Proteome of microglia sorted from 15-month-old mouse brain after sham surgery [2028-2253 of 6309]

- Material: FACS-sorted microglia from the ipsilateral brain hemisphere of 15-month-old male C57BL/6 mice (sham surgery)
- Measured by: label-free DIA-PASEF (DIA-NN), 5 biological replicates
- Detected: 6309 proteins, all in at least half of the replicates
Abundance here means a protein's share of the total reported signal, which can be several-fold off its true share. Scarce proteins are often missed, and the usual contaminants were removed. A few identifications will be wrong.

Rank	Symbol	Description	Share (ppm)	Seen in
2028	Acad12	Acyl-Coenzyme A dehydrogenase family, member 12	79	5/5
2029	Ptrhd1	Putative peptidyl-tRNA hydrolase PTRHD1	79	5/5
2030	Cpq	Carboxypeptidase Q	79	5/5
2031	Eif3l	Eukaryotic translation initiation factor 3 subunit L	79	5/5
2032	Tns3	Tensin-3	79	5/5
2033	Ttc38	Tetratricopeptide repeat protein 38	79	5/5
2034	Etf1	Eukaryotic peptide chain release factor subunit 1	79	5/5
2035	Scfd1	Sec1 family domain-containing protein 1	79	5/5
2036	Znf512	Zinc finger protein 512	79	5/5
2037	Acsl1	Long-chain-fatty-acid--CoA ligase 1	79	5/5
2038	Tmx4	Thioredoxin-related transmembrane protein 4	79	5/5
2039	Tsc22d4	TSC22 domain family protein 4	79	5/5
2040	Rabep2	Rab GTPase-binding effector protein 2	79	5/5
2041	Palm	Paralemmin-1	79	5/5
2042	Rpl21	Large ribosomal subunit protein eL21	79	5/5
2043	Ccdc93	Coiled-coil domain-containing protein 93	79	5/5
2044	Tmsb15l	Thymosin beta 15b like	79	5/5
2045	Slc25a1	Tricarboxylate transport protein, mitochondrial	79	5/5
2046	Syk	Tyrosine-protein kinase SYK	79	5/5
2047	Sar1b	Small COPII coat GTPase SAR1B	79	5/5
2048	Csad	Cysteine sulfinic acid decarboxylase	78	5/5
2049	Coa3	Cytochrome c oxidase assembly factor 3 homolog, mitochondrial	78	5/5
2050	Bcl7b	B-cell CLL/lymphoma 7 protein family member B	78	5/5
2051	Acadsb	Short/branched chain specific acyl-CoA dehydrogenase, mitochondrial	78	5/5
2052	Acap2	Arf-GAP with coiled-coil, ANK repeat and PH domain-containing protein 2	78	5/5
2053	Pccb	Propionyl-CoA carboxylase beta chain, mitochondrial	78	5/5
2054	Pik3ap1	Phosphoinositide 3-kinase adapter protein 1	78	5/5
2055	Atl3	Atlastin-3	78	5/5
2056	Pkn1	Serine/threonine-protein kinase N1	78	5/5
2057	Pgm1	Phosphoglucomutase-1	78	5/5
2058	Mlf2	Myeloid leukemia factor 2	78	5/5
2059	Stxbp5	Syntaxin-binding protein 5	78	5/5
2060	Tomm6	Mitochondrial import receptor subunit TOM6 homolog	78	5/5
2061	Aifm1	Apoptosis-inducing factor 1, mitochondrial	78	5/5
2062	Selenof	Selenoprotein F	78	5/5
2063	Cmtm7	CKLF-like MARVEL transmembrane domain-containing protein 7	78	5/5
2064	Slc2a5	Solute carrier family 2, facilitated glucose transporter member 5	78	5/5
2065	Itm2b	Integral membrane protein 2B	78	5/5
2066	Morc3	MORC family CW-type zinc finger protein 3	78	5/5
2067	Plod3	Multifunctional procollagen lysine hydroxylase and glycosyltransferase LH3	78	5/5
2068	Prxl2a	Peroxiredoxin-like 2A	78	5/5
2069	Fndc3a	Fibronectin type-III domain-containing protein 3A	78	5/5
2070	Me2	NAD-dependent malic enzyme, mitochondrial	78	5/5
2071	Fhod1	FH1/FH2 domain-containing protein 1	77	5/5
2072	Iws1	Protein IWS1 homolog	77	5/5
2073	Arfip1	Arfaptin-1	77	5/5
2074	Cpsf1	Cleavage and polyadenylation specificity factor subunit 1	77	5/5
2075	Eif3a	Eukaryotic translation initiation factor 3 subunit A	77	5/5
2076	Csde1	Cold shock domain-containing protein E1	77	5/5
2077	Sec16a	Protein transport protein Sec16A	77	5/5
2078	Serpinb9	Leukocyte elastase inhibitor	77	5/5
2079	Mepce	7SK snRNA methylphosphate capping enzyme	77	5/5
2080	Ppm1h	Protein phosphatase 1H	77	5/5
2081	Dda1	DET1- and DDB1-associated protein 1	77	5/5
2082	Galm	Galactose mutarotase	77	5/5
2083	Nasp	Nuclear autoantigenic sperm protein	77	5/5
2084	Snf8	Vacuolar-sorting protein SNF8	77	5/5
2085	Ublcp1	Ubiquitin-like domain-containing CTD phosphatase 1	77	5/5
2086	Pdk3	[Pyruvate dehydrogenase (acetyl-transferring)] kinase isozyme 3, mitochondrial	77	5/5
2087	Aff4	AF4/FMR2 family member 4	76	5/5
2088	Mad1l1	Mitotic spindle assembly checkpoint protein MAD1	76	5/5
2089	Wdr12	Ribosome biogenesis protein WDR12	76	5/5
2090	Txnl1	Thioredoxin-like protein 1	76	5/5
2091	Npm3	Nucleoplasmin-3	76	5/5
2092	Bdh1	D-beta-hydroxybutyrate dehydrogenase, mitochondrial	76	5/5
2093	Rbm6	RNA binding motif protein 6	76	5/5
2094	Acad8	Isobutyryl-CoA dehydrogenase, mitochondrial	76	5/5
2095	Nploc4	Nuclear protein localization protein 4 homolog	76	5/5
2096	Poglut1	Protein O-glucosyltransferase 1	76	5/5
2097	Ubxn2b	UBX domain-containing protein 2B	76	5/5
2098	Srprb	Signal recognition particle receptor subunit beta	75	5/5
2099	Plaa	Phospholipase A-2-activating protein	75	5/5
2100	Akap8l	A-kinase anchor protein 8-like	75	5/5
2101	Hdac2	Histone deacetylase 2	75	5/5
2102	Zmiz1	Zinc finger MIZ domain-containing protein 1	75	5/5
2103	Cpsf3	Cleavage and polyadenylation specificity factor subunit 3	75	5/5
2104	Pctp	Phosphatidylcholine transfer protein	75	5/5
2105	Ufc1	Ubiquitin-fold modifier-conjugating enzyme 1	75	5/5
2106	Pcnt	Pericentrin	75	5/5
2107	Lrg1	Leucine-rich HEV glycoprotein	75	4/5
2108	Cdk7	Cyclin-dependent kinase 7	75	5/5
2109	Hmgn5	High mobility group nucleosome-binding domain-containing protein 5	75	5/5
2110	Nup160	Nuclear pore complex protein Nup160	75	5/5
2111	Nrbp1	Nuclear receptor-binding protein	75	5/5
2112	Thoc7	THO complex subunit 7 homolog	75	5/5
2113	Acbd5	Acyl-CoA-binding domain-containing protein 5	74	5/5
2114	Ap1g1	AP-1 complex subunit gamma-1	74	5/5
2115	Gpalpp1	GPALPP motifs-containing protein 1	74	5/5
2116	Naa50	N-alpha-acetyltransferase 50	74	5/5
2117	Engase	Cytosolic endo-beta-N-acetylglucosaminidase	74	5/5
2118	Otud6b	Deubiquitinase OTUD6B	74	5/5
2119	Rpl18a	Large ribosomal subunit protein eL20	74	5/5
2120	Scaf4	SR-related and CTD-associated factor 4	74	5/5
2121	Chmp1b2	Charged multivesicular body protein 1B2	74	5/5
2122	Lztfl1	Leucine zipper transcription factor-like protein 1	74	5/5
2123	Nsun2	RNA cytosine C(5)-methyltransferase NSUN2	74	5/5
2124	Ctps2	CTP synthase 2	74	5/5
2125	Dgkz	Diacylglycerol kinase zeta	74	5/5
2126	Ubxn7	UBX domain-containing protein 7	73	5/5
2127	Nudt16	U8 snoRNA-decapping enzyme	73	5/5
2128	Pfdn5	Prefoldin subunit 5	73	5/5
2129	Celf1	CUGBP Elav-like family member 1	73	5/5
2130	Pfas	Phosphoribosylformylglycinamidine synthase	73	5/5
2131	Nup37	Nucleoporin Nup37	73	5/5
2132	Alb	Albumin	73	5/5
2133	Mccc2	Methylcrotonoyl-CoA carboxylase beta chain, mitochondrial	73	5/5
2134	Irf2	Interferon regulatory factor 2	73	5/5
2135	P2rx4	P2X purinoceptor 4	73	5/5
2136	Arl6ip5	PRA1 family protein 3	73	5/5
2137	Ppil3	Peptidyl-prolyl cis-trans isomerase-like 3	73	5/5
2138	Terf2ip	Telomeric repeat-binding factor 2-interacting protein 1	73	5/5
2139	Smap1	Stromal membrane-associated protein 1	73	5/5
2140	Camp	Cathelicidin antimicrobial peptide	73	5/5
2141	Bckdha	2-oxoisovalerate dehydrogenase subunit alpha, mitochondrial	73	5/5
2142	Tmco1	Calcium load-activated calcium channel	72	5/5
2143	Arpc5l	Actin-related protein 2/3 complex subunit 5-like protein	72	5/5
2144	Osgep	tRNA N6-adenosine threonylcarbamoyltransferase	72	5/5
2145	Nedd4l	E3 ubiquitin-protein ligase NEDD4-like	72	5/5
2146	Arl11	ADP-ribosylation factor-like protein 11	72	5/5
2147	Yy1	Transcriptional repressor protein YY1	72	5/5
2148	Uba5	Ubiquitin-like modifier-activating enzyme 5	72	5/5
2149	Ide	Insulin-degrading enzyme	72	5/5
2150	F13a1	Coagulation factor XIII A chain	72	5/5
2151	Slc9a9	Sodium/hydrogen exchanger 9	72	5/5
2152	Bak1	Bcl-2 homologous antagonist/killer	72	5/5
2153	Elp3	Elongator complex protein 3	72	5/5
2154	Orai1	Calcium release-activated calcium channel protein 1	72	5/5
2155	Rnf20	E3 ubiquitin-protein ligase BRE1A	72	5/5
2156	Rpl28	Large ribosomal subunit protein eL28	72	5/5
2157	Farsa	Phenylalanine--tRNA ligase alpha subunit	72	5/5
2158	Rap2a	Ras-related protein Rap-2a	72	5/5
2159	Slc35b2	Adenosine 3'-phospho 5'-phosphosulfate transporter 1	72	5/5
2160	Rsf1	Remodeling and spacing factor 1	72	5/5
2161	Scly	Selenocysteine lyase	72	5/5
2162	Golga1	Golgin subfamily A member 1	72	3/5
2163	Sltm	SAFB-like transcription modulator	72	5/5
2164	Sfxn5	Sideroflexin-5	71	5/5
2165	Golgb1	Golgin B1	71	5/5
2166	Nup155	Nuclear pore complex protein Nup155	71	5/5
2167	Vsnl1	Visinin-like protein 1	71	5/5
2168	Rab8a	Ras-related protein Rab-8A	71	5/5
2169	Ppp1r2	Protein phosphatase inhibitor 2	71	5/5
2170	Lipo3	Lipase	71	5/5
2171	Rps24	Small ribosomal subunit protein eS24	71	5/5
2172	Txnrd1	Thioredoxin reductase 1, cytoplasmic	71	5/5
2173	Myo18a	Unconventional myosin-XVIIIa	71	5/5
2174	Preb	Guanine nucleotide-exchange factor SEC12	71	5/5
2175	Eif3c	Eukaryotic translation initiation factor 3 subunit C	71	5/5
2176	Exoc7	Exocyst complex component 7	71	5/5
2177	Prep	Prolyl endopeptidase	71	5/5
2178	Cisd2	CDGSH iron-sulfur domain-containing protein 2	71	5/5
2179	Gatc	Glutamyl-tRNA(Gln) amidotransferase subunit C, mitochondrial	71	5/5
2180	Sh3gl1	Endophilin-A2	71	5/5
2181	Rprd1a	Regulation of nuclear pre-mRNA domain-containing protein 1A	71	5/5
2182	Hagh	Hydroxyacylglutathione hydrolase, mitochondrial	71	5/5
2183	Vma22	Vacuolar ATPase assembly protein VMA22	71	5/5
2184	Hsph1	Heat shock protein 105 kDa	71	5/5
2185	Ap2a1	AP-2 complex subunit alpha-1	71	5/5
2186	Nmt1	Glycylpeptide N-tetradecanoyltransferase 1	71	5/5
2187	Cd34	Hematopoietic progenitor cell antigen CD34	71	5/5
2188	Bcl2l13	Bcl-2-like protein 13	71	5/5
2189	Syt1	Synaptotagmin-1	70	5/5
2190	Ppil2	RING-type E3 ubiquitin-protein ligase PPIL2	70	5/5
2191	Dcaf7	DDB1- and CUL4-associated factor 7	70	5/5
2192	Ikbkb	Inhibitor of nuclear factor kappa-B kinase subunit beta	70	5/5
2193	Rap1gap2	Rap1 GTPase-activating protein 2	70	5/5
2194	Niban1	Protein Niban 1	70	5/5
2195	Dido1	Death-inducer obliterator 1	70	5/5
2196	Washc1	WASH complex subunit 1	70	5/5
2197	Eprs1	Bifunctional glutamate/proline--tRNA ligase	70	5/5
2198	Nhlrc3	NHL repeat-containing protein 3	70	5/5
2199	Ankrd13a	Ankyrin repeat domain-containing protein 13A	70	5/5
2200	Septin10	Septin-10	70	5/5
2201	Rnf14	E3 ubiquitin-protein ligase RNF14	70	5/5
2202	Metap2	Methionine aminopeptidase 2	70	5/5
2203	Hsd17b8	(3R)-3-hydroxyacyl-CoA dehydrogenase	70	5/5
2204	Rbbp7	Histone-binding protein RBBP7	70	5/5
2205	Isoc1	Isochorismatase domain-containing protein 1	70	5/5
2206	Top1	DNA topoisomerase 1	70	5/5
2207	Atad3a	ATPase family AAA domain-containing protein 3A	70	5/5
2208	Bhlhe41	Class E basic helix-loop-helix protein 41	70	5/5
2209	Iah1	Isoamyl acetate-hydrolyzing esterase 1 homolog	70	5/5
2210	Mpo	Myeloperoxidase	69	5/5
2211	Rae1	mRNA export factor	69	5/5
2212	Ddx6	Probable ATP-dependent RNA helicase DDX6	69	5/5
2213	Psmd10	26S proteasome non-ATPase regulatory subunit 10	69	5/5
2214	Trnt1	CCA tRNA nucleotidyltransferase 1, mitochondrial	69	5/5
2215	Fam76b	Protein FAM76B	69	5/5
2216	Pbdc1	Protein PBDC1	69	5/5
2217	Aup1	Lipid droplet-regulating VLDL assembly factor AUP1	69	5/5
2218	Gtf2b	Transcription initiation factor IIB	69	5/5
2219	Pdcl3	Phosducin-like protein 3	69	5/5
2220	Ptk2b	Protein-tyrosine kinase 2-beta	69	5/5
2221	Rbbp5	Retinoblastoma-binding protein 5	69	5/5
2222	Atp8a1	Phospholipid-transporting ATPase IA	69	5/5
2223	Eif3m	Eukaryotic translation initiation factor 3 subunit M	69	5/5
2224	Polr2b	DNA-directed RNA polymerase II subunit RPB2	69	5/5
2225	Zfr	Zinc finger RNA-binding protein	69	5/5
2226	Vps16	Vacuolar protein sorting-associated protein 16 homolog	69	5/5
2227	Zmpste24	CAAX prenyl protease 1 homolog	69	5/5
2228	Slc25a20	Mitochondrial carnitine/acylcarnitine carrier protein	69	5/5
2229	Ppp1r8	Nuclear inhibitor of protein phosphatase 1	69	5/5
2230	Ttc1	Tetratricopeptide repeat protein 1	69	5/5
2231	Bola1	BolA-like protein 1	69	5/5
2232	Pgp	Glycerol-3-phosphate phosphatase	68	5/5
2233	Dst	Dystonin	68	5/5
2234	Rbm5	RNA-binding protein 5	68	5/5
2235	Ppie	Peptidyl-prolyl cis-trans isomerase E	68	5/5
2236	Lamc1	Laminin subunit gamma-1	68	5/5
2237	Cdc73	Parafibromin	68	5/5
2238	Ddx39a	ATP-dependent RNA helicase DDX39A	68	5/5
2239	Bloc1s2	Biogenesis of lysosome-related organelles complex 1 subunit 2	68	5/5
2240	Prkab1	5'-AMP-activated protein kinase subunit beta-1	68	5/5
2241	Golga5	Golgin subfamily A member 5	68	5/5
2242	Gm2a	Ganglioside GM2 activator	68	5/5
2243	Zc3h18	Zinc finger CCCH domain-containing protein 18	68	5/5
2244	Fam50a	Protein FAM50A	68	5/5
2245	Pde2a	cGMP-dependent 3',5'-cyclic phosphodiesterase	68	5/5
2246	QNG1	Queuosine 5'-phosphate N-glycosylase/hydrolase	68	5/5
2247	Nup58	Nucleoporin p58/p45	68	5/5
2248	Prkcg	Protein kinase C gamma type	68	5/5
2249	Gosr2	Golgi SNAP receptor complex member 2	68	5/5
2250	Eif4b	Eukaryotic translation initiation factor 4B	68	5/5
2251	Ptp4a1	Protein tyrosine phosphatase type IVA 1	68	5/5
2252	Chmp2a	Charged multivesicular body protein 2a	68	5/5
2253	Tmbim6	Bax inhibitor 1	68	5/5